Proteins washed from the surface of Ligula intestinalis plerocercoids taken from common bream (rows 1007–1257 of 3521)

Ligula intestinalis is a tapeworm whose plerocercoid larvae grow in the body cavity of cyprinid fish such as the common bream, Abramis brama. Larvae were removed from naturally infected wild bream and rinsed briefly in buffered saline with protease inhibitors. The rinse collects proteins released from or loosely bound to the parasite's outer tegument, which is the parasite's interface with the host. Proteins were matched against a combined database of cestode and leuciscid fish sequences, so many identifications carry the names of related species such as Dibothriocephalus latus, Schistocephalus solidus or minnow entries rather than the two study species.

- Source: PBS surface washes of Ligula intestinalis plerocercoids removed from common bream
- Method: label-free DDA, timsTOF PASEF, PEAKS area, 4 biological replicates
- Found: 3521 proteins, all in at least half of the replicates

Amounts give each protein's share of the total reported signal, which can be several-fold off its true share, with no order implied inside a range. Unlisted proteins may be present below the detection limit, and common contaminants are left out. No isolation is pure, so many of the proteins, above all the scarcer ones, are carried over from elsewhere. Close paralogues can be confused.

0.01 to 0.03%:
Gene name	Protein id	Protein	Organism
A0A5K3EGU3	A0A5K3EGU3	26S proteasome non-ATPase regulatory subunit 2	Mesocestoides corti
A0A5K3FKX1	A0A5K3FKX1	ATP-dependent RNA helicase	Mesocestoides corti
A3F4V3	A3F4V3	Tubulin alpha chain	Taenia asiatica
CANA	A0A0X3P399	Calpain-A	Schistocephalus solidus
CHP1	A0A0X3PUJ9	Calcineurin B homologous protein 1	Schistocephalus solidus
DILT_LOCUS10035	A0A3P7LBT7	HEAT repeat protein	Dibothriocephalus latus
DILT_LOCUS10163	A0A3P7P206	Large ribosomal subunit protein uL13	Dibothriocephalus latus
DILT_LOCUS10551	A0A3P7LN40	S-(hydroxymethyl)glutathione dehydrogenase	Dibothriocephalus latus
DILT_LOCUS10779	A0A3P7LXZ6	Calpain catalytic domain-containing protein	Dibothriocephalus latus
DILT_LOCUS10844	A0A3P7LVF3	C2 domain-containing protein	Dibothriocephalus latus
DILT_LOCUS10846	A0A3P7LDC8	Thioredoxin domain-containing protein 17	Dibothriocephalus latus
DILT_LOCUS10859	A0A3P7LY89	VOC domain-containing protein	Dibothriocephalus latus
DILT_LOCUS11461	A0A3P7LQZ1	Macroglobulin domain-containing protein	Dibothriocephalus latus
DILT_LOCUS11869	A0A3P7M112	Tr-type G domain-containing protein	Dibothriocephalus latus
DILT_LOCUS11881	A0A3P7LS09	Phosphomannose isomerase type I catalytic domain-containing protein	Dibothriocephalus latus
DILT_LOCUS1214	A0A3P6PMS1	Galactokinase N-terminal domain-containing protein	Dibothriocephalus latus
DILT_LOCUS12192	A0A3P7MEQ1	U2A'/phosphoprotein 32 family A C-terminal domain-containing protein	Dibothriocephalus latus
DILT_LOCUS12343	A0A3P7P8X7	AAA+ ATPase domain-containing protein	Dibothriocephalus latus
DILT_LOCUS13013	A0A3P7LLA6	Uncharacterized protein	Dibothriocephalus latus
DILT_LOCUS13208	A0A3P7PF06	C2 domain-containing protein	Dibothriocephalus latus
DILT_LOCUS13292	A0A3P7LQ17	26S proteasome regulatory subunit Rpn7 N-terminal domain-containing protein	Dibothriocephalus latus
DILT_LOCUS13435	A0A3P7M1A1	Triosephosphate isomerase	Dibothriocephalus latus
DILT_LOCUS13894	A0A3P7M6U3	Thioredoxin domain-containing protein	Dibothriocephalus latus
DILT_LOCUS14036	A0A3P7PTL3	Uncharacterized protein	Dibothriocephalus latus
DILT_LOCUS14626	A0A3P7Q0M7	Proteasome alpha-type subunits domain-containing protein	Dibothriocephalus latus
DILT_LOCUS14668	A0A3P7Q166	serine--tRNA ligase	Dibothriocephalus latus
DILT_LOCUS14798	A0A3P7MRF9	Translation machinery-associated protein 7 homolog	Dibothriocephalus latus
DILT_LOCUS15521	A0A3P7N7B4	alpha-L-fucosidase	Dibothriocephalus latus
DILT_LOCUS15653	A0A3P7QG46	U2A'/phosphoprotein 32 family A C-terminal domain-containing protein	Dibothriocephalus latus
DILT_LOCUS15926	A0A3P7N9T0	Aldehyde dehydrogenase domain-containing protein	Dibothriocephalus latus
DILT_LOCUS15983	A0A3P7MZD0	ERAP1-like C-terminal domain-containing protein	Dibothriocephalus latus
DILT_LOCUS16207	A0A3P7N8Z0	Chromatin-modifying protein 1a	Dibothriocephalus latus
DILT_LOCUS16342	A0A3P7MVM6	Malate dehydrogenase	Dibothriocephalus latus
DILT_LOCUS17189	A0A3P7R7R1	EF-hand domain-containing protein	Dibothriocephalus latus
DILT_LOCUS1742	A0A3P6QDT3	T-complex protein 1 subunit beta	Dibothriocephalus latus
DILT_LOCUS18599	A0A3P7RLK5	40S ribosomal protein S25	Dibothriocephalus latus
DILT_LOCUS18770	A0A3P7P0P5	Spectrin beta chain	Dibothriocephalus latus
DILT_LOCUS188	A0A3P6PBU1	EF-hand domain-containing protein	Dibothriocephalus latus
DILT_LOCUS18949	A0A3P7PJD9	DUF5734 domain-containing protein	Dibothriocephalus latus
DILT_LOCUS19461	A0A3P7RVS0	CS domain-containing protein	Dibothriocephalus latus
DILT_LOCUS19511	A0A3P7RPM9	Large ribosomal subunit protein eL6	Dibothriocephalus latus
DILT_LOCUS2492	A0A3P6SZE5	Vacuolar proton pump subunit B	Dibothriocephalus latus
DILT_LOCUS2956	A0A3P6SRV1	Uncharacterized protein	Dibothriocephalus latus
DILT_LOCUS3680	A0A3P6V558	NAD(P)H-hydrate epimerase	Dibothriocephalus latus
DILT_LOCUS4260	A0A3P6TSX8	Adenine phosphoribosyltransferase	Dibothriocephalus latus
DILT_LOCUS4504	A0A3P7LDM6	Proteasome subunit alpha type	Dibothriocephalus latus
DILT_LOCUS4769	A0A3P7LG53	26S proteasome non-ATPase regulatory subunit RPN1 C-terminal domain-containing protein	Dibothriocephalus latus
DILT_LOCUS5032	A0A3P7LSH7	Alpha-galactosidase	Dibothriocephalus latus
DILT_LOCUS5530	A0A3P7NJZ3	GMP synthase C-terminal domain-containing protein	Dibothriocephalus latus
DILT_LOCUS5827	A0A3P7NWT2	EF-hand domain-containing protein	Dibothriocephalus latus
DILT_LOCUS5953	A0A3P7NP06	EF-hand domain-containing protein	Dibothriocephalus latus
DILT_LOCUS6066	A0A3P7KYJ2	Calponin-homology (CH) domain-containing protein	Dibothriocephalus latus
DILT_LOCUS6129	A0A3P7LKC3	cAMP-dependent protein kinase	Dibothriocephalus latus
DILT_LOCUS6297	A0A3P7NY51	non-specific serine/threonine protein kinase	Dibothriocephalus latus
DILT_LOCUS6494	A0A3P7LIY1	Cytochrome-b5 reductase	Dibothriocephalus latus
DILT_LOCUS6641	A0A3P7LBM1	Small ribosomal subunit protein uS19	Dibothriocephalus latus
DILT_LOCUS6664	A0A3P7LJB8	K Homology domain-containing protein	Dibothriocephalus latus
DILT_LOCUS7310	A0A3P7NQJ7	Ig-like domain-containing protein	Dibothriocephalus latus
DILT_LOCUS7497	A0A3P7P186	Saposin B-type domain-containing protein	Dibothriocephalus latus
DILT_LOCUS7762	A0A3P7M0S6	peptidylprolyl isomerase	Dibothriocephalus latus
DILT_LOCUS7915	A0A3P7L697	T-complex protein 1 subunit zeta	Dibothriocephalus latus
DILT_LOCUS8114	A0A3P7LMX8	Uncharacterized protein	Dibothriocephalus latus
DILT_LOCUS8165	A0A3P7L725	Dynamin-type G domain-containing protein	Dibothriocephalus latus
DILT_LOCUS8265	A0A3P7L7C4	Uncharacterized protein	Dibothriocephalus latus
DILT_LOCUS8315	A0A3P7L7G9	CBS domain-containing protein	Dibothriocephalus latus
DILT_LOCUS8384	A0A3P7LNN7	PABS domain-containing protein	Dibothriocephalus latus
DILT_LOCUS9272	A0A3P7M5I5	AAA+ ATPase domain-containing protein	Dibothriocephalus latus
DILT_LOCUS9354	A0A3P7LR83	Ribosomal protein	Dibothriocephalus latus
DILT_LOCUS9643	A0A3P7P0A6	RPN1 N-terminal domain-containing protein	Dibothriocephalus latus
DILT_LOCUS9835	A0A3P7LBA1	Aminotransferase class I/classII domain-containing protein	Dibothriocephalus latus
DILT_LOCUS9965	A0A3P7LBL2	Dynein light chain	Dibothriocephalus latus
DILT_LOCUS9995	A0A3P7LBQ0	Uncharacterized protein	Dibothriocephalus latus
EF1B	A0A0X3Q4D7	Elongation factor 1-beta	Schistocephalus solidus
EgrG_000223600	A0A068WIX7	26S proteasome non-ATPase regulatory subunit 2	Echinococcus granulosus
EgrG_000726300	A0A068X079	Small ribosomal subunit protein uS5	Echinococcus granulosus
EGR_02076	U6J582	40S ribosomal protein S15a	Echinococcus granulosus
EGR_03392	W6UL19	ADP/ATP translocase	Echinococcus granulosus
EGR_04178	U6JCJ6	GTP-binding nuclear protein	Echinococcus granulosus
EGR_05037	A0A068WDQ4	Proteasome subunit beta	Echinococcus granulosus
EIF3D	A0AAN9DKE4	Eukaryotic translation initiation factor 3 subunit D	Phoxinus phoxinus
EmuJ_001064900	A0A068YL23	Proteasome subunit beta	Echinococcus multilocularis
ERF3A	A0A0X3NR54	Eukaryotic peptide chain release factor GTP-binding subunit ERF3A	Schistocephalus solidus
GSH0	A0A0X3NHG5	GCS light chain	Schistocephalus solidus
HDID_LOCUS4990	A0A0R3SJ77	S10_plectin domain-containing protein	Hymenolepis diminuta
HDID_LOCUS8931	A0A0R3SU02	Stress-induced-phosphoprotein 1	Hymenolepis diminuta
HNAJ_LOCUS11434	A0A0R3TUK1	Proteasome subunit alpha type-6	Rodentolepis nana
HNAJ_LOCUS303	A0A0R3T0G3	Large ribosomal subunit protein eL30	Rodentolepis nana
HNAJ_LOCUS3551	A0A0R3T914	Ornithine aminotransferase	Rodentolepis nana
HNAJ_LOCUS457	A0A0R3T0T8	26S proteasome non-ATPase regulatory subunit 2	Rodentolepis nana
I6T8V1	I6T8V1	60S ribosomal protein L27e	Spirometra erinaceieuropaei
IPYR	A0A0X3NUU3	inorganic diphosphatase	Schistocephalus solidus
K7X7L3	K7X7L3	Fructose-bisphosphate aldolase	Spirometra erinaceieuropaei
K7X7P0	K7X7P0	26S protease regulatory subunit 6a	Spirometra erinaceieuropaei
KCC2D	A0A0V0J633	Calcium/calmodulin-dependent protein kinase type II delta chain	Schistocephalus solidus
MACD2	A0A0V0J832	O-acetyl-ADP-ribose deacetylase MACROD2	Schistocephalus solidus
MBLC1	A0A0V0J731	Metallo-beta-lactamase domain-containing protein 1	Schistocephalus solidus
MCOS_LOCUS10332	A0A0R3UR26	threonine--tRNA ligase	Mesocestoides corti
MCOS_LOCUS178	A0A0R3U1E4	Actin-related protein 2/3 complex subunit 4	Mesocestoides corti
MCOS_LOCUS2264	A0A0R3U681	ATP-dependent RNA helicase	Mesocestoides corti
MCOS_LOCUS5239	A0A0R3UE51	26S proteasome non-ATPase regulatory subunit 2	Mesocestoides corti
MCOS_LOCUS6114	A0A0R3UG15	Small ribosomal subunit protein eS1	Mesocestoides corti
MCOS_LOCUS9183	A0A0R3UN33	40S ribosomal protein S15a	Mesocestoides corti
MCOS_LOCUS9718	A0A158QWB2	3-oxoacyl-[acyl-carrier-protein] reductase	Mesocestoides corti
PA2G4	A0A0X3NRA3	Proliferation-associated protein 2G4	Schistocephalus solidus
PRS10	A0A0V0J1C8	26S protease regulatory subunit 10B	Schistocephalus solidus
PSA2	A0A0X3PI24	Proteasome subunit alpha type	Schistocephalus solidus
PSA3	A0A0X3PXR1	Proteasome subunit alpha type	Schistocephalus solidus
PSMD6	A0A0X3P5F7	26S proteasome non-ATPase regulatory subunit 6	Schistocephalus solidus
Q1WML4	Q1WML4	Beta-actin	Iberochondrostoma lusitanicum
R3I93_000578	A0AAN9DTI6	Peptidase S1 domain-containing protein	Phoxinus phoxinus
R3I93_000856	A0AAN9DM48	RRM domain-containing protein	Phoxinus phoxinus
R3I93_001509	A0AAN9DIB6	Hydroxyacylglutathione hydrolase, mitochondrial	Phoxinus phoxinus
R3I93_001948	A0AAN9DM97	Ras-related C3 botulinum toxin substrate 2	Phoxinus phoxinus
R3I93_002006	A0AAN9DJZ7	ATP-citrate synthase	Phoxinus phoxinus
R3I93_002014	A0AAN9HGT7	Ras-related protein Rab-5C	Phoxinus phoxinus
R3I93_002018	A0AAN9DKK1	Signal transducer and activator of transcription	Phoxinus phoxinus
R3I93_002345	A0AAN9DRH1	Ig-like domain-containing protein	Phoxinus phoxinus
R3I93_002546	A0AAN9DFC3	K Homology domain-containing protein	Phoxinus phoxinus
R3I93_002547	A0AAN9DI30	argininosuccinate synthase	Phoxinus phoxinus
R3I93_002922	A0AAN9DEE8	RNA helicase	Phoxinus phoxinus
R3I93_002926	A0AAN9DFW4	H(+)-transporting two-sector ATPase	Phoxinus phoxinus
R3I93_002998	A0AAN9DEL0	H15 domain-containing protein	Phoxinus phoxinus
R3I93_003297	A0AAN9DHS8	Activated RNA polymerase II transcriptional coactivator p15	Phoxinus phoxinus
R3I93_003553	A0AAN9DM30	Delta-aminolevulinic acid dehydratase	Phoxinus phoxinus
R3I93_004142	A0AAN9DDL0	Apolipoprotein A-IV	Phoxinus phoxinus
R3I93_004264	A0AAN9HDJ9	Bleomycin hydrolase	Phoxinus phoxinus
R3I93_005067	A0AAN9DAB1	Ubiquitin carboxyl-terminal hydrolase	Phoxinus phoxinus
R3I93_005116	A0AAN9DFA7	2-amino-3-carboxymuconate-6-semialdehyde decarboxylase	Phoxinus phoxinus
R3I93_005989	A0AAN9D998	Thioredoxin	Phoxinus phoxinus
R3I93_006084	A0AAN9DCB3	Arsenite methyltransferase	Phoxinus phoxinus
R3I93_007024	A0AAN9H9U5	Selenoprotein J	Phoxinus phoxinus
R3I93_007124	A0AAN9D5J1	non-specific serine/threonine protein kinase	Phoxinus phoxinus
R3I93_008411	A0AAN9HBP0	Tropomodulin 2	Phoxinus phoxinus
R3I93_008811	A0AAN9D3A4	NTR domain-containing protein	Phoxinus phoxinus
R3I93_008897	A0AAN9D614	Ubiquitin carboxyl-terminal hydrolase	Phoxinus phoxinus
R3I93_009080	A0AAN9H7C4	Protein transport protein Sec61 subunit beta	Phoxinus phoxinus
R3I93_009359	A0AAN9D4D4	rRNA 2'-O-methyltransferase fibrillarin	Phoxinus phoxinus
R3I93_009390	A0AAN9D3A3	Proteasome subunit alpha type	Phoxinus phoxinus
R3I93_009635	A0AAN9CY81	thioredoxin-disulfide reductase	Phoxinus phoxinus
R3I93_009671	A0AAN9D0Q7	Lupus La protein	Phoxinus phoxinus
R3I93_010082	A0AAN9D214	Prothymosin alpha	Phoxinus phoxinus
R3I93_010182	A0AAN9D1G6	Cytoplasmic FMR1-interacting protein	Phoxinus phoxinus
R3I93_010354	A0AAN9D2Q3	Cytosolic fatty-acid binding proteins domain-containing protein	Phoxinus phoxinus
R3I93_010614	A0AAN9CWI2	RRM domain-containing protein	Phoxinus phoxinus
R3I93_010943	A0AAN9CWT9	Vacuolar proton pump subunit B	Phoxinus phoxinus
R3I93_011825	A0AAN9H2X2	FERM domain-containing protein	Phoxinus phoxinus
R3I93_011918	A0AAN9CV43	Protein-L-isoaspartate O-methyltransferase	Phoxinus phoxinus
R3I93_012309	A0AAN9CY59	Small ribosomal subunit protein uS14	Phoxinus phoxinus
R3I93_012630	A0AAN9CSQ2	Sorting nexin	Phoxinus phoxinus
R3I93_012689	A0AAN9CU44	Reticulon	Phoxinus phoxinus
R3I93_012838	A0AAN9CSN1	Ras-related protein Rab-1A	Phoxinus phoxinus
R3I93_013064	A0AAN9CVL2	Core histone macro-H2A	Phoxinus phoxinus
R3I93_013098	A0AAN9CTF4	Lactoylglutathione lyase	Phoxinus phoxinus
R3I93_013116	A0AAN9CVF8	Uncharacterized protein	Phoxinus phoxinus
R3I93_013291	A0AAN9CRY1	TOG domain-containing protein	Phoxinus phoxinus
R3I93_013483	A0AAN9CPY7	Calreticulin	Phoxinus phoxinus
R3I93_013714	A0AAN9H2H2	EF-hand domain-containing protein	Phoxinus phoxinus
R3I93_013806	A0AAN9CSX9	glutathione transferase	Phoxinus phoxinus
R3I93_014069	A0AAN9CR66	Heterogeneous nuclear ribonucleoprotein K	Phoxinus phoxinus
R3I93_014211	A0AAN9CSM2	Dimethylglycine dehydrogenase	Phoxinus phoxinus
R3I93_014437	A0AAN9H2P3	Protein SET	Phoxinus phoxinus
R3I93_014487	A0AAN9CPB9	Vacuolar protein sorting-associated protein 29	Phoxinus phoxinus
R3I93_014800	A0AAN9H1J0	Argininosuccinate lyase	Phoxinus phoxinus
R3I93_014841	A0AAN9CNZ0	Serpin domain-containing protein	Phoxinus phoxinus
R3I93_015005	A0AAN9CP36	Amidohydrolase-related domain-containing protein	Phoxinus phoxinus
R3I93_015022	A0AAN9H1T2	Septin	Phoxinus phoxinus
R3I93_015167	A0AAN9GZS4	Eukaryotic peptide chain release factor subunit 1	Phoxinus phoxinus
R3I93_015376	A0AAN9CLC2	Glyoxylate reductase/hydroxypyruvate reductase	Phoxinus phoxinus
R3I93_015491	A0AAN9GZ60	Malignant T-cell-amplified sequence	Phoxinus phoxinus
R3I93_015719	A0AAN9CPL7	Lysozyme g	Phoxinus phoxinus
R3I93_015855	A0AAN9CP33	Proteasome subunit beta	Phoxinus phoxinus
R3I93_015872	A0AAN9GXR5	Adenylyl cyclase-associated protein	Phoxinus phoxinus
R3I93_015940	A0AAN9GYJ0	Acidic leucine-rich nuclear phosphoprotein 32 family member	Phoxinus phoxinus
R3I93_016053	A0AAN9CJ42	Alpha-L-fucosidase	Phoxinus phoxinus
R3I93_016064	A0AAN9GXW1	Tumor protein D52	Phoxinus phoxinus
R3I93_016459	A0AAN9CNX7	40S ribosomal protein S27	Phoxinus phoxinus
R3I93_017382	A0AAN9GYV2	Protein SEC13 homolog	Phoxinus phoxinus
R3I93_018280	A0AAN9GY18	Annexin	Phoxinus phoxinus
R3I93_018483	A0AAN9CIC1	Cysteine and glycine-rich protein 1	Phoxinus phoxinus
R3I93_018736	A0AAN9CDN1	Carbonic anhydrase	Phoxinus phoxinus
R3I93_018849	A0AAN9GWM7	EF-hand domain-containing protein	Phoxinus phoxinus
R3I93_019144	A0AAN9GY07	ATP-binding cassette sub-family E member 1	Phoxinus phoxinus
R3I93_019219	A0AAN9CH47	Proteasome subunit beta	Phoxinus phoxinus
R3I93_019258	A0AAN9GTZ0	Alpha-galactosidase	Phoxinus phoxinus
R3I93_019440	A0AAN9GV92	N(6)-L-threonylcarbamoyladenine synthase	Phoxinus phoxinus
R3I93_019446	A0AAN9CAY5	Uncharacterized protein	Phoxinus phoxinus
R3I93_019525	A0AAN9GUG4	NADH-cytochrome b5 reductase	Phoxinus phoxinus
R3I93_020109	A0AAN9GT41	NADP-dependent oxidoreductase domain-containing protein	Phoxinus phoxinus
R3I93_020818	A0AAN9C7S8	Uncharacterized protein	Phoxinus phoxinus
R3I93_020863	A0AAN9GS44	UBC core domain-containing protein	Phoxinus phoxinus
R3I93_020914	A0AAN9GT33	Peptidyl-prolyl cis-trans isomerase	Phoxinus phoxinus
R3I93_021716	A0AAN9C697	H15 domain-containing protein	Phoxinus phoxinus
R3I93_022304	A0AAN9GQD5	Twinfilin-1	Phoxinus phoxinus
R3I93_022436	A0AAN9C4K9	Hyaluronidase	Phoxinus phoxinus
RHOA	A0A0X3P0K1	Transforming protein RhoA	Schistocephalus solidus
RL13A	A0A0V0J679	Large ribosomal subunit protein uL13	Schistocephalus solidus
RL19	A0A0X3PQK7	Ribosomal protein L19	Schistocephalus solidus
RL24	A0A0X3NFY5	Large ribosomal subunit protein eL24	Schistocephalus solidus
ROA2	A0A0X3PHZ4	Heterogeneous nuclear ribonucleoproteins A2/B1	Schistocephalus solidus
RS8	A0A0V0JB00	40S ribosomal protein S8	Schistocephalus solidus
SNAB	A0A0X3NSD9	Beta-soluble NSF attachment protein	Schistocephalus solidus
SSLN_LOCUS11079	A0A183T3N1	S-methyl-5'-thioadenosine phosphorylase	Schistocephalus solidus
SSLN_LOCUS12343	A0A183T795	Sodium/potassium-transporting ATPase subunit alpha	Schistocephalus solidus
SSLN_LOCUS12356	A0A183T7A8	AAA domain-containing protein	Schistocephalus solidus
SSLN_LOCUS13084	A0A183T9D5	Adenosylhomocysteinase	Schistocephalus solidus
SSLN_LOCUS13510	A0A3P7CZS5	Lysine--tRNA ligase	Schistocephalus solidus
SSLN_LOCUS136	A0A183S7D8	40S ribosomal protein S8	Schistocephalus solidus
SSLN_LOCUS13884	A0A183TBN6	Ubiquitin carboxyl-terminal hydrolase	Schistocephalus solidus
SSLN_LOCUS1446	A0A3P7C3S9	Large ribosomal subunit protein uL13	Schistocephalus solidus
SSLN_LOCUS16017	A0A183THR9	Proteasome endopeptidase complex	Schistocephalus solidus
SSLN_LOCUS16221	A0A183TIC3	GST N-terminal domain-containing protein	Schistocephalus solidus
SSLN_LOCUS16540	A0A0X3PXA6	60S ribosomal protein L13	Schistocephalus solidus
SSLN_LOCUS17670	A0A183TMH3	26S protease regulatory subunit 10B	Schistocephalus solidus
SSLN_LOCUS18223	A0A183TP26	Heterogeneous nuclear ribonucleoprotein A1	Schistocephalus solidus
SSLN_LOCUS18602	A0A183TQ54	Heterogeneous nuclear ribonucleoprotein K	Schistocephalus solidus
SSLN_LOCUS19932	A0A183TTY4	Tr-type G domain-containing protein	Schistocephalus solidus
SSLN_LOCUS4104	A0A183SIQ6	Charged multivesicular body protein 4b	Schistocephalus solidus
SSLN_LOCUS4780	A0A183SKN2	High mobility group protein B1	Schistocephalus solidus
SSLN_LOCUS5439	A0A183SMJ0	2-amino-3-ketobutyrate coenzyme A ligase	Schistocephalus solidus
SSLN_LOCUS6812	A0A183SRG4	Vacuolar proton pump subunit B	Schistocephalus solidus
SSLN_LOCUS7952	A0A183SUQ4	Kinesin light chain	Schistocephalus solidus
SSLN_LOCUS9300	A0A183SYK2	ubiquitinyl hydrolase 1	Schistocephalus solidus
SUCLG1	A0AAN9DAK0	Succinate--CoA ligase	Phoxinus phoxinus
SUCLG2	A0AAN9C8Z4	Succinate--CoA ligase	Phoxinus phoxinus
SYQ	A0A0X3NP00	glutamine--tRNA ligase	Schistocephalus solidus
TASK_LOCUS10158	A0A0R3WH14	Heat shock protein family A (Hsp70) member 8b	Taenia asiatica
TASK_LOCUS4996	A0A0R3W4M5	Proteasome subunit alpha type-6	Taenia asiatica
TNNT	A0A0V0J6N4	Troponin T, skeletal muscle	Schistocephalus solidus
TPM	A0A0X3P2X8	Tropomyosin	Schistocephalus solidus
TR118127	A0A0X3NS67	40S ribosomal protein SA	Schistocephalus solidus
TR121288	A0A0X3PIU9	NADP-dependent 3-hydroxy acid dehydrogenase YdfG	Schistocephalus solidus
TR137262	A0A0X3P8E8	Uncharacterized protein	Schistocephalus solidus
TR147522	A0A0X3Q2D5	cAMP-dependent protein kinase	Schistocephalus solidus
TR15523	A0A0X3Q960	Tropomyosin	Schistocephalus solidus
TR95856	A0A0X3NKW5	Phosphatidylinositol transfer protein N-terminal domain-containing protein	Schistocephalus solidus
TTAC_LOCUS8924	A0A0R3X621	40S ribosomal protein S14	Hydatigena taeniaeformis
TTAC_LOCUS8978	A0A0R3X670	Small ribosomal subunit protein uS13	Hydatigena taeniaeformis
UBP5	A0A0V0JB36	Ubiquitin carboxyl-terminal hydrolase	Schistocephalus solidus

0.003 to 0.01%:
Symbol	Protein id	Protein	Organism
DILT_LOCUS11663	A0A3P7P6X0	Uncharacterized protein	Dibothriocephalus latus
DILT_LOCUS12499	A0A3P7M346	Phosphatase PP2A regulatory subunit A/Splicing factor 3B subunit 1-like HEAT repeat domain-containing protein	Dibothriocephalus latus
DILT_LOCUS16726	A0A3P7QWS2	Cdc37 C-terminal domain-containing protein	Dibothriocephalus latus
DILT_LOCUS8674	A0A3P7LPE9	Fibronectin type-III domain-containing protein	Dibothriocephalus latus
DILT_LOCUS9833	A0A3P7P0U7	Nudix hydrolase domain-containing protein	Dibothriocephalus latus
MCOS_LOCUS3586	A0A0R3U9I7	Proteasome subunit alpha type-6	Mesocestoides corti
R3I93_002275	A0AAN9DJB0	Nucleoside diphosphate kinase	Phoxinus phoxinus
R3I93_003835	A0AAN9HFS0	Proteasome subunit alpha type	Phoxinus phoxinus
R3I93_007654	A0AAN9D6R7	Biliverdin reductase A	Phoxinus phoxinus
R3I93_012586	A0AAN9H3B3	RRM domain-containing protein	Phoxinus phoxinus
R3I93_014731	A0AAN9CNU4	C3/C5 convertase	Phoxinus phoxinus
R3I93_022394	A0AAN9GSB8	Electron transfer flavoprotein subunit alpha	Phoxinus phoxinus
RS21	A0A0V0JAQ3	40S ribosomal protein S21	Schistocephalus solidus